## Aldh3b2 (Aldehyde dehydrogenase family 3 member B2), Mus musculus

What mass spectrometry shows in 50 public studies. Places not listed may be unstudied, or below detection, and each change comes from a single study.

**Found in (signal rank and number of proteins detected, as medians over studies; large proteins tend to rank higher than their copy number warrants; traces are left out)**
• lacrimal gland  no. 75 of 1500 (1 study)
• gonadal white adipocytes  no. 180 of 7600 (1 study)
• submandibular gland  no. 160 of 3900 (1 study)
• gonadal adipose tissue  no. 280 of 6400 (1 study)
• tear fluid  no. 140 of 1300 (2 studies, 70 to 210)
• paw skin  no. 380 of 6900 (2 studies, 300 to 460)
• epididymal white adipose tissue  no. 510 of 6200 (3 studies, 310 to 630)
• subcutaneous white adipose tissue  no. 630 of 6100 (3 studies, 420 to 810)
• saliva  no. 450 of 2700 (1 study)
• adipose tissue  no. 700 of 6500 (1 study)
• subcutaneous adipose tissue  no. 800 of 6200 (2 studies, 610 to 990)
• visceral adipose tissue  no. 850 of 6300 (2 studies, 520 to 1200)
• stomach  no. 1200 of 7700 (3 studies, 1100 to 1300)
• skin  no. 790 of 2700 (3 studies, 640 to 1000)
• back skin  no. 1200 of 3600 (1 study)
• brown adipose tissue  no. 1800 of 4700 (8 studies, middle half 1700 to 2500)
• forepaw  no. 1600 of 3500 (1 study)
• tendon  no. 1800 of 3600 (1 study)
• sperm  no. 2500 of 4600 (2 studies, 2000 to 3000)
• colon epithelial cells  no. 3100 of 6800 (3 studies, 2700 to 4200)
• intestinal crypts  no. 2400 of 4100 (1 study)
• mammary xenograft tumor (Homo sapiens with Mus musculus)  no. 3500 of 8100 (1 study)
• sciatic nerve  no. 3400 of 6800 (2 studies, 2900 to 3900)
• distal colon  no. 3300 of 6000 (1 study)
• soleus muscle  no. 2800 of 4200 (1 study)
• proximal colon  no. 3400 of 5900 (1 study)
• intestinal epithelial cells  no. 4000 of 7300 (1 study)
• ileum  no. 3700 of 6100 (1 study)
• large intestine  no. 4500 of 7300 (1 study)
• kidney  no. 4400 of 6800 (1 study)
• colon epithelium (Mus musculus with Citrobacter rodentium)  no. 4300 of 6300 (1 study)
• thymus  no. 4900 of 7900 (2 studies, 4900 to 5000)
• lung  no. 6400 of 9700 (1 study)

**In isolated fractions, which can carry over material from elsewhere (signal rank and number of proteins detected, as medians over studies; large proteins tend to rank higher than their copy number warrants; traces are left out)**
• urinary bladder, integral membranes  no. 250 of 1800 (1 study)
• gonadal white adipocytes, culture medium  no. 640 of 6900 (1 study)
• adipocytes, extracellular vesicles  no. 510 of 1800 (1 study)

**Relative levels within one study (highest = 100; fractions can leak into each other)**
• gonadal adipose tissue 100, subcutaneous white adipose tissue 60, stomach 19, skeletal muscle 6, down to large intestine 3
• paw skin 100, sciatic nerve 7

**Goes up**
• obese vs lean mice, ultracentrifugation-isolated AdEVs — adipocyte-derived extracellular vesicles from epididymal white adipose tissue of male C57BL/6J mice, isolated by ultracentrifugation — 1.6-fold (n=4)
• mTOR inhibitor (5 days) vs normal E4.5 — single pre-implantation mouse embryos — 1.5-fold (n=4)
• germline Ucp1 knockout vs wild type — brown adipose tissue of adult mice — 1.8-fold (n=8)
• high-fat diet vs normal chow diet — interscapular brown adipose tissue of mice — 1.9-fold (n=4)
• Emc3 knockout vs floxed control — brown adipose tissue of mice — 2.4-fold (n=3)
• C. rodentium-attached vs non-attached cells, CRM12 infection at 6 dpi — EpCAM+ colonic epithelial cells sorted from distal colon of C57BL/6 mice — 1.3-fold (n=3)
• Foxn1 overexpression vs GFP control, both in normoxia — cultured mouse keratinocytes co-cultured with dermal fibroblasts — 3.4-fold
• Foxn1 overexpression vs GFP control, both in hypoxia — cultured mouse keratinocytes co-cultured with dermal fibroblasts — 2.7-fold
• 14-week-old vs 4-week-old females — sciatic nerve of C57BL/6J mice — 2.9-fold (n=3)
• cold (5 °C) vs thermoneutral (30 °C), 3 weeks — subcutaneous white adipose tissue of male C57BL/6J mice — 1.6-fold (n=5)

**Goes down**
• L-carnitine vs none, both under mTOR inhibitor for 2 days — single pre-implantation mouse embryos — 1.8-fold (n=5)
• FOXO inhibitor vs none, both under mTOR inhibitor for 2 days — single pre-implantation mouse embryos — 1.6-fold (n=5)
• FOXO inhibitor vs none, both under mTOR inhibitor for 5 days — single pre-implantation mouse embryos — 1.7-fold (n=4)
• wild-type C. rodentium-attached cells (6 dpi) vs uninfected — EpCAM+ colonic epithelial cells sorted from distal colon of C57BL/6 mice — 2.2-fold (n=3)
• CRM12 C. rodentium-attached cells (6 dpi) vs uninfected — EpCAM+ colonic epithelial cells sorted from distal colon of C57BL/6 mice — 1.8-fold (n=3)
• 8 weeks high-fat diet vs 8 weeks regular chow — epididymal visceral white adipose tissue of mice — 29-fold (n=5)
• 4 weeks high-fat diet then 4 weeks chow vs 8 weeks regular chow — epididymal visceral white adipose tissue of mice — 13-fold (n=5)
• medium from Atg7 knockout adipocytes vs medium from wild type adipocytes, both on high-fat diet — medium conditioned for 24 h by gonadal white adipose tissue adipocytes from high-fat-diet-fed mice — 2.4-fold (n=4)
• wild-type Citrobacter rodentium infection vs uninfected — intestinal epithelial cells isolated from the colon of mice — 2.1-fold (n=2)
• corneal abrasion (18 h) vs basal, in Pax6+/+ mice — tears of adult female mice — 2-fold (n=5)
• corneal abrasion (18 h) vs basal, in Pax6+/- mutant mice — tears of adult female mice — 2.1-fold (n=5)
• corneal abrasion (18 h) vs basal, in Pax6+/+ mice — tears of adult male mice — 1.8-fold (n=5)
• corneal abrasion (18 h) vs basal, in Pax6+/- mutant mice — tears of adult male mice — 2.8-fold (n=5)

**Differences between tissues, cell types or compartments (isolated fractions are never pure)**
• cTECs vs mTECs — Mus musculus — 1.7-fold lower (n=3)
• tendon vs central muscle — soleus muscle of mice, dissected into parts — quantified only in tendon (n=4)